Arabidopsis thaliana imidazolonepropionase (Protein of unknown function%2C DUF642) (At2g41810)

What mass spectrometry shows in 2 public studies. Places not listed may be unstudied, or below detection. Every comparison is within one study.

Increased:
* roots of 11-day-old Arabidopsis thaliana seedlings | 10 mM KNO3 vs 1 mM KNO3, in Col-0 wild type | 2.2× (n=4)
* roots of 11-day-old Arabidopsis thaliana seedlings | 10 mM KNO3 vs 1 mM KNO3, in anac mutant | 1.9× (n=3)
* seeds of Arabidopsis thaliana accession Col-0 | imbibed (48 h) vs after-ripened seeds, monosomal fraction | quantified only in Col IM mono (n=3)